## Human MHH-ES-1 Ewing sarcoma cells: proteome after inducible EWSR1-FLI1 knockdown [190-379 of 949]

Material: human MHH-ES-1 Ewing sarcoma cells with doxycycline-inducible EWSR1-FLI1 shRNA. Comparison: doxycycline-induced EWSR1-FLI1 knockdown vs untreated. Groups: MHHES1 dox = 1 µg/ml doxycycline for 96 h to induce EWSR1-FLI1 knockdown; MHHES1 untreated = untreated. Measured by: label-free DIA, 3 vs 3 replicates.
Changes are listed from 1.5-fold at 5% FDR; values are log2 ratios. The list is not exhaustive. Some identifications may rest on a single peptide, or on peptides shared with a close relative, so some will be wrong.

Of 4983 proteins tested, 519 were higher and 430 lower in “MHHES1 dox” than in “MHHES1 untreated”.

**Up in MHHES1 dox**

| gene | protein | log2 ratio | same direction in | q |
| --- | --- | --- | --- | --- |
| TRAPPC13 | Trafficking protein particle complex subunit 13 | +1.4 | 3/3 | 0.0003 |
| COL4A2 | Collagen alpha-2(IV) chain | +1.4 | 3/3 | 0.03 |
| WARS1 | Tryptophan--tRNA ligase, cytoplasmic | +1.4 | 3/3 | 5e-05 |
| THRAP3 | Thyroid hormone receptor-associated protein 3 | +1.4 | 3/3 | 0.0002 |
| PLSCR1 | Phospholipid scramblase 1 | +1.4 | 3/3 | 0.005 |
| VCL | Vinculin | +1.4 | 3/3 | 0.0001 |
| RAB3B | Ras-related protein Rab-3B | +1.4 | 3/3 | 0.009 |
| ISG15 | Ubiquitin-like protein ISG15 | +1.4 | 3/3 | 0.0002 |
| PDCD4 | Programmed cell death protein 4 | +1.4 | 3/3 | 8e-05 |
| HSD17B11 | Estradiol 17-beta-dehydrogenase 11 | +1.3 | 3/3 | 0.0001 |
| PSAP | Prosaposin | +1.3 | 3/3 | 0.001 |
| FNDC3B | Fibronectin type III domain-containing protein 3B | +1.3 | 3/3 | 0.003 |
| MPRIP | Myosin phosphatase Rho-interacting protein | +1.3 | 3/3 | 0.02 |
| SYNPO | Synaptopodin | +1.3 | 3/3 | 0.03 |
| TBCEL | Tubulin-specific chaperone cofactor E-like protein | +1.3 | 3/3 | 0.0004 |
| AK3 | GTP:AMP phosphotransferase AK3, mitochondrial | +1.3 | 3/3 | 7e-05 |
| ASPH | Aspartyl/asparaginyl beta-hydroxylase | +1.3 | 3/3 | 0.0002 |
| YPEL5 | Protein yippee-like 5 | +1.3 | 3/3 | 0.0002 |
| SERPINB8 | Serpin B8 | +1.3 | 3/3 | 0.001 |
| XPNPEP1 | Xaa-Pro aminopeptidase 1 | +1.3 | 3/3 | 7e-05 |
| PLEKHA1 | Pleckstrin homology domain-containing family A member 1 | +1.3 | 3/3 | 0.002 |
| NEFM | Neurofilament medium polypeptide | +1.3 | 3/3 | 0.001 |
| NPC2 | NPC intracellular cholesterol transporter 2 | +1.3 | 3/3 | 0.0009 |
| HSD17B2 | 17-beta-hydroxysteroid dehydrogenase type 2 | +1.3 | 3/3 | 0.001 |
| DNAH5 | Dynein axonemal heavy chain 5 | +1.3 | 3/3 | 0.003 |
| GLB1 | Beta-galactosidase | +1.3 | 3/3 | 0.0005 |
| SAMHD1 | Deoxynucleoside triphosphate triphosphohydrolase SAMHD1 | +1.3 | 3/3 | 0.0004 |
| TNFAIP8 | Tumor necrosis factor alpha-induced protein 8 | +1.3 | 3/3 | 0.002 |
| GMPR | GMP reductase 1 | +1.3 | 3/3 | 0.0008 |
| LPP | Lipoma-preferred partner | +1.3 | 3/3 | 0.002 |
| PRNP | Major prion protein | +1.2 | 3/3 | 0.0003 |
| SERPINB6 | Serpin B6 | +1.2 | 3/3 | 0.0005 |
| GLS | Glutaminase kidney isoform, mitochondrial | +1.2 | 3/3 | 0.0002 |
| DPCD | Protein DPCD | +1.2 | 3/3 | 0.005 |
| ANXA2 | Annexin A2 | +1.2 | 3/3 | 0.005 |
| NCOA6 | Nuclear receptor coactivator 6 | +1.2 | 3/3 | 0.002 |
| REEP3 | Receptor expression-enhancing protein 3 | +1.2 | 3/3 | 0.005 |
| SLC35F6 | Solute carrier family 35 member F6 | +1.2 | 3/3 | 0.009 |
| ASS1 | Argininosuccinate synthase | +1.2 | 3/3 | 7e-05 |
| BDH2 | Dehydrogenase/reductase SDR family member 6 | +1.2 | 3/3 | 0.0005 |
| PODXL2 | Podocalyxin-like protein 2 | +1.2 | 3/3 | 0.03 |
| CNN3 | Calponin-3 | +1.2 | 3/3 | 0.0002 |
| TSPAN6 | Tetraspanin-6 | +1.2 | 3/3 | 0.01 |
| PTGR1 | Prostaglandin reductase 1 | +1.2 | 3/3 | 0.0007 |
| TENM2 | Teneurin-2 | +1.2 | 3/3 | 0.0007 |
| SERPINB9 | Serpin B9 | +1.2 | 3/3 | 0.009 |
| RBP1 | Retinol-binding protein 1 | +1.2 | 3/3 | 0.0003 |
| ACAD10 | Acyl-CoA dehydrogenase family member 10 | +1.2 | 3/3 | 0.001 |
| PML | Protein PML | +1.2 | 3/3 | 0.0003 |
| NUDT4 | Diphosphoinositol polyphosphate phosphohydrolase 2 | +1.2 | 3/3 | 0.0007 |
| BACE2 | Beta-secretase 2 | +1.2 | 3/3 | 0.002 |
| PRCP | Lysosomal Pro-X carboxypeptidase | +1.2 | 3/3 | 0.0001 |
| MMP14 | Matrix metalloproteinase-14 | +1.2 | 3/3 | 0.001 |
| ATP1B1 | Sodium/potassium-transporting ATPase subunit beta-1 | +1.2 | 3/3 | 0.0005 |
| NANS | N-acetylneuraminate-9-phosphate synthase | +1.2 | 3/3 | 0.0003 |
| FLYWCH2 | FLYWCH family member 2 | +1.2 | 3/3 | 0.001 |
| CD63 | CD63 antigen | +1.2 | 3/3 | 0.02 |
| PEA15 | Astrocytic phosphoprotein PEA-15 | +1.2 | 3/3 | 0.006 |
| SVIL | Supervillin | +1.2 | 3/3 | 0.0004 |
| KCNA10 | Potassium voltage-gated channel subfamily A member 10 | +1.2 | 3/3 | 0.005 |
| NLRX1 | NLR family member X1 | +1.2 | 3/3 | 0.02 |
| TANC1 | Protein TANC1 | +1.2 | 3/3 | 0.01 |
| CRAT | Carnitine O-acetyltransferase | +1.2 | 3/3 | 0.002 |
| DTD1 | D-aminoacyl-tRNA deacylase 1 | +1.2 | 3/3 | 0.0005 |
| CAPN5 | Calpain-5 | +1.2 | 3/3 | 0.002 |
| TMEM43 | Transmembrane protein 43 | +1.2 | 3/3 | 0.0004 |
| RPP30 | Ribonuclease P protein subunit p30 | +1.2 | 3/3 | 0.002 |
| TSC1 | Hamartin | +1.2 | 3/3 | 0.002 |
| LRP1 | Prolow-density lipoprotein receptor-related protein 1 | +1.2 | 3/3 | 0.0003 |
| RNF130 | E3 ubiquitin-protein ligase RNF130 | +1.1 | 3/3 | 0.0006 |
| SEC22B | Vesicle-trafficking protein SEC22b | +1.1 | 3/3 | 0.0005 |
| OAS1 | 2'-5'-oligoadenylate synthase 1 | +1.1 | 3/3 | 0.002 |
| ACOT9 | Acyl-coenzyme A thioesterase 9, mitochondrial | +1.1 | 3/3 | 0.0003 |
| TSPAN13 | Tetraspanin-13 | +1.1 | 3/3 | 0.004 |
| CNDP2 | Cytosolic non-specific dipeptidase | +1.1 | 3/3 | 0.0002 |
| HEXA | Beta-hexosaminidase subunit alpha | +1.1 | 3/3 | 0.0003 |
| ARFGAP3 | ADP-ribosylation factor GTPase-activating protein 3 | +1.1 | 3/3 | 0.0005 |
| TPP1 | Tripeptidyl-peptidase 1 | +1.1 | 3/3 | 0.0003 |
| HMGCL | Hydroxymethylglutaryl-CoA lyase, mitochondrial | +1.1 | 3/3 | 0.0002 |
| CCDC88C | Protein Daple | +1.1 | 3/3 | 0.003 |
| SEC24D | Protein transport protein Sec24D | +1.1 | 3/3 | 0.001 |
| TAGLN2 | Transgelin-2 | +1.1 | 3/3 | 0.0007 |
| HTRA2 | Serine protease HTRA2, mitochondrial | +1.1 | 3/3 | 0.01 |
| RIGI | Antiviral innate immune response receptor RIG-I | +1.1 | 3/3 | 0.0004 |
| HEXB | Beta-hexosaminidase subunit beta | +1.1 | 3/3 | 0.0003 |
| TIMP1 | Metalloproteinase inhibitor 1 | +1.1 | 3/3 | 0.04 |
| PRAF2 | PRA1 family protein 2 | +1.1 | 3/3 | 0.002 |
| ECHS1 | Enoyl-CoA hydratase, mitochondrial | +1.1 | 3/3 | 0.0004 |
| ATP2B3 | Plasma membrane calcium-transporting ATPase 3 | +1.1 | 3/3 | 0.0006 |
| CASP8 | Caspase-8 | +1.1 | 3/3 | 0.007 |
| ACOT13 | Acyl-coenzyme A thioesterase 13 | +1.1 | 3/3 | 0.003 |
| ACADSB | Short/branched chain specific acyl-CoA dehydrogenase, mitochondrial | +1.1 | 3/3 | 0.0002 |
| PKP4 | Plakophilin-4 | +1.1 | 3/3 | 0.0005 |
| EHD1 | EH domain-containing protein 1 | +1.1 | 3/3 | 0.0004 |
| SEC23A | Protein transport protein Sec23A | +1.1 | 3/3 | 0.0003 |

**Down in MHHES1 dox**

| gene | protein name | log2 ratio | same direction in | q |
| --- | --- | --- | --- | --- |
| DCTPP1 | dCTP pyrophosphatase 1 | -1.3 | 3/3 | 0.0003 |
| KLF16 | Krueppel-like factor 16 | -1.3 | 3/3 | 0.008 |
| SLC39A14 | Metal cation symporter ZIP14 | -1.3 | 3/3 | 0.02 |
| ERCC6L | DNA excision repair protein ERCC-6-like | -1.3 | 3/3 | 0.0009 |
| IGSF3 | Immunoglobulin superfamily member 3 | -1.2 | 3/3 | 0.007 |
| ATF7 | Cyclic AMP-dependent transcription factor ATF-7 | -1.2 | 3/3 | 0.003 |
| ACTB | Actin, cytoplasmic 1 | -1.2 | 3/3 | 0.03 |
| KIT | Mast/stem cell growth factor receptor Kit | -1.2 | 3/3 | 0.002 |
| DVL2 | Segment polarity protein dishevelled homolog DVL-2 | -1.2 | 3/3 | 0.008 |
| FADS1 | Acyl-CoA (8-3)-desaturase | -1.2 | 3/3 | 0.003 |
| RRM1 | Ribonucleoside-diphosphate reductase large subunit | -1.2 | 3/3 | 0.006 |
| HPS3 | BLOC-2 complex member HPS3 | -1.2 | 3/3 | 0.0003 |
| SYNPR | Synaptoporin | -1.2 | 3/3 | 0.001 |
| POLD1 | DNA polymerase delta catalytic subunit | -1.2 | 3/3 | 9e-05 |
| BCL11B | B-cell lymphoma/leukemia 11B | -1.2 | 3/3 | 0.008 |
| TPX2 | Targeting protein for Xklp2 | -1.2 | 3/3 | 0.003 |
| ARHGEF1 | Rho guanine nucleotide exchange factor 1 | -1.2 | 3/3 | 0.0005 |
| RFC5 | Replication factor C subunit 5 | -1.2 | 3/3 | 0.0005 |
| SH3BGRL2 | SH3 domain-binding glutamic acid-rich-like protein 2 | -1.2 | 3/3 | 0.008 |
| MYO3A | Myosin-IIIa | -1.2 | 3/3 | 0.003 |
| IRS2 | Insulin receptor substrate 2 | -1.2 | 3/3 | 0.003 |
| MRFAP1 | MORF4 family-associated protein 1 | -1.2 | 3/3 | 0.01 |
| DUSP3 | Dual specificity protein phosphatase 3 | -1.2 | 3/3 | 0.001 |
| IMPDH2 | Inosine-5'-monophosphate dehydrogenase 2 | -1.2 | 3/3 | 0.0004 |
| DLC1 | Rho GTPase-activating protein 7 | -1.2 | 3/3 | 0.04 |
| DGKB | Diacylglycerol kinase beta | -1.2 | 3/3 | 0.05 |
| ZNF706 | Zinc finger protein 706 | -1.2 | 3/3 | 0.01 |
| MT-CO3 | Cytochrome c oxidase subunit 3 | -1.2 | 3/3 | 0.05 |
| CES1 | Liver carboxylesterase 1 | -1.2 | 3/3 | 0.0002 |
| SPTBN5 | Spectrin beta chain, non-erythrocytic 5 | -1.2 | 3/3 | 0.01 |
| GPR180 | Integral membrane protein GPR180 | -1.2 | 3/3 | 0.006 |
| SLC43A3 | Equilibrative nucleobase transporter 1 | -1.2 | 3/3 | 0.03 |
| LIG1 | DNA ligase 1 | -1.2 | 3/3 | 0.0003 |
| CFDP1 | Craniofacial development protein 1 | -1.1 | 3/3 | 0.001 |
| VPS26A | Vacuolar protein sorting-associated protein 26A | -1.1 | 3/3 | 0.0002 |
| TRIP13 | Pachytene checkpoint protein 2 homolog | -1.1 | 3/3 | 0.005 |
| H1-4 | Histone H1.4 | -1.1 | 3/3 | 0.02 |
| EZH1 | Histone-lysine N-methyltransferase EZH1 | -1.1 | 3/3 | 0.01 |
| PMM1 | Phosphomannomutase 1 | -1.1 | 3/3 | 0.01 |
| AKR1B10 | Aldo-keto reductase family 1 member B10 | -1.1 | 3/3 | 0.006 |
| ALKBH2 | DNA oxidative demethylase ALKBH2 | -1.1 | 3/3 | 0.03 |
| RFC3 | Replication factor C subunit 3 | -1.1 | 3/3 | 0.002 |
| BLOC1S6 | Biogenesis of lysosome-related organelles complex 1 subunit 6 | -1.1 | 3/3 | 0.01 |
| NDUFA4 | Cytochrome c oxidase subunit NDUFA4 | -1.1 | 3/3 | 0.0003 |
| PLP2 | Proteolipid protein 2 | -1.1 | 3/3 | 0.004 |
| STK26 | Serine/threonine-protein kinase 26 | -1.1 | 3/3 | 0.001 |
| UBL5 | Ubiquitin-like protein 5 | -1.1 | 3/3 | 0.001 |
| TMPO | Lamina-associated polypeptide 2, isoform alpha | -1.1 | 3/3 | 0.004 |
| RACGAP1 | Rac GTPase-activating protein 1 | -1.1 | 3/3 | 0.04 |
| TUBG1 | Tubulin gamma-1 chain | -1.1 | 3/3 | 0.004 |
| DDR2 | Discoidin domain-containing receptor 2 | -1.1 | 3/3 | 0.0008 |
| HIRIP3 | HIRA-interacting protein 3 | -1.1 | 3/3 | 0.009 |
| IMPDH1 | Inosine-5'-monophosphate dehydrogenase 1 | -1.1 | 3/3 | 0.008 |
| PXMP2 | Peroxisomal membrane protein 2 | -1.1 | 3/3 | 0.02 |
| UFD1 | Ubiquitin recognition factor in ER-associated degradation protein 1 | -1.1 | 3/3 | 0.0002 |
| DNAJC9 | DnaJ homolog subfamily C member 9 | -1.1 | 3/3 | 0.0008 |
| EZH2 | Histone-lysine N-methyltransferase EZH2 | -1.1 | 3/3 | 0.006 |
| NFATC2IP | NFATC2-interacting protein | -1.1 | 3/3 | 0.003 |
| CARHSP1 | Calcium-regulated heat-stable protein 1 | -1.1 | 3/3 | 0.006 |
| AHCYL1 | S-adenosylhomocysteine hydrolase-like protein 1 | -1.1 | 3/3 | 0.0007 |
| CLUH | Clustered mitochondria protein homolog | -1.1 | 3/3 | 0.0002 |
| STXBP2 | Syntaxin-binding protein 2 | -1.1 | 3/3 | 0.0005 |
| YAF2 | YY1-associated factor 2 | -1.1 | 3/3 | 0.03 |
| CDYL | Chromodomain Y-like protein | -1.1 | 3/3 | 0.02 |
| H4C1 | Histone H4 | -1.1 | 3/3 | 0.02 |
| FEN1 | Flap endonuclease 1 | -1.0 | 3/3 | 0.0007 |
| GTF2A2 | Transcription initiation factor IIA subunit 2 | -1.0 | 3/3 | 0.003 |
| SPC25 | Kinetochore protein Spc25 | -1.0 | 3/3 | 0.001 |
| PYCR3 | Pyrroline-5-carboxylate reductase 3 | -1.0 | 3/3 | 0.02 |
| SCD | Stearoyl-CoA desaturase | -1.0 | 3/3 | 0.01 |
| CDH11 | Cadherin-11 | -1.0 | 3/3 | 0.005 |
| RFC2 | Replication factor C subunit 2 | -1.0 | 3/3 | 0.0002 |
| KIF18B | Kinesin-like protein KIF18B | -1.0 | 3/3 | 0.02 |
| RFC4 | Replication factor C subunit 4 | -1.0 | 3/3 | 0.0004 |
| MKLN1 | Muskelin | -1.0 | 3/3 | 0.01 |
| PPME1 | Protein phosphatase methylesterase 1 | -1.0 | 3/3 | 0.0003 |
| RING1 | E3 ubiquitin-protein ligase RING1 | -1.0 | 3/3 | 0.05 |
| ZNF710 | Zinc finger protein 710 | -1.0 | 3/3 | 0.04 |
| SRPK1 | SRSF protein kinase 1 | -1.0 | 3/3 | 0.001 |
| OTX2 | Homeobox protein OTX2 | -1.0 | 3/3 | 0.02 |
| STMN2 | Stathmin-2 | -1.0 | 3/3 | 0.04 |
| OGFOD1 | Prolyl 3-hydroxylase OGFOD1 | -1.0 | 3/3 | 0.003 |
| CLN6 | Ceroid-lipofuscinosis neuronal protein 6 | -1.0 | 3/3 | 0.002 |
| CHD3 | Chromodomain-helicase-DNA-binding protein 3 | -1.0 | 3/3 | 0.003 |
| ADAMTS4 | A disintegrin and metalloproteinase with thrombospondin motifs 4 | -1.0 | 3/3 | 0.04 |
| EYA3 | Protein phosphatase EYA3 | -1.0 | 3/3 | 0.02 |
| SH3PXD2B | SH3 and PX domain-containing protein 2B | -1.0 | 3/3 | 0.05 |
| L3MBTL3 | Lethal(3)malignant brain tumor-like protein 3 | -1.0 | 3/3 | 0.03 |
| CBX2 | Chromobox protein homolog 2 | -1.0 | 3/3 | 0.006 |
| URB1 | Nucleolar pre-ribosomal-associated protein 1 | -1.0 | 3/3 | 0.01 |
| OTUD4 | OTU domain-containing protein 4 | -1.0 | 3/3 | 0.01 |
| POLD2 | DNA polymerase delta subunit 2 | -1.0 | 3/3 | 0.0007 |
| CD320 | CD320 antigen | -1.0 | 3/3 | 0.002 |
| RNF123 | E3 ubiquitin-protein ligase RNF123 | -0.9 | 3/3 | 0.001 |
| CSNK1A1 | Casein kinase I isoform alpha | -0.9 | 3/3 | 0.02 |